RBKS Ribokinase in Bos taurus

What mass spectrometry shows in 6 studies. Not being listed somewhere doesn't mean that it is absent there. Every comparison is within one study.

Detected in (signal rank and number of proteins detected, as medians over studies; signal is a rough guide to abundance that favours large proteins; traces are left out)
• MDBK cells: rank 1100 of 3100 (1 study)
• MDBK cells (Bos taurus with Caprine alphaherpesvirus 1): rank 1100 of 3100 (1 study)
• granulosa cells: rank 1400 of 4100 (1 study)
• kidney: rank 2100 of 5200 (1 study)
• submandibular gland: rank 1800 of 3100 (1 study)
• myoblasts: rank 2600 of 4800 (1 study)

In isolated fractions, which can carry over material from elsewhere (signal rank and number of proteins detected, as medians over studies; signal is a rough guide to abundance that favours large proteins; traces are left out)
• oviduct, decellularized extracellular matrix: rank 390 of 2500 (1 study)
• ovarian cortex, decellularized extracellular matrix: rank 530 of 1900 (1 study)
• ovarian medulla, decellularized extracellular matrix: rank 640 of 2200 (1 study)